Equus caballus translational activator of mitochondrially encoded cytochrome c oxidase I (TACO1) [ENSECAP00000012292]

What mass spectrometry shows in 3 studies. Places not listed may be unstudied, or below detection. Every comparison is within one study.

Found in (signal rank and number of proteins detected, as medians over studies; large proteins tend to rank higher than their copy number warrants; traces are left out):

left atrium [no. 780 of 3100 (3 studies, 530 to 1400)]
left ventricle [no. 880 of 3600 (2 studies, 680 to 1100)]
right ventricle [no. 1100 of 4600 (1 study)]
right atrium [no. 1100 of 3900 (2 studies, 880 to 1300)]